# Rhodotorula toruloides Calnexin (RHTO_00462)

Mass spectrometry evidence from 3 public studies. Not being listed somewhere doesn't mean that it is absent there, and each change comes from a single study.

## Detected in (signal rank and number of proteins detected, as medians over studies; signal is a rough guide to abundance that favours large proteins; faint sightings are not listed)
* cultured cells | rank 270 of 2800 (3 studies, 260 to 280)

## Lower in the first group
* 120 h stationary phase vs 48 h exponential phase — Rhodotorula toruloides cells grown on xylose in batch bioreactors — 1.8-fold (n=3)
* 168 h late stationary phase vs 48 h exponential phase — Rhodotorula toruloides cells grown on xylose in batch bioreactors — 1.7-fold (n=3)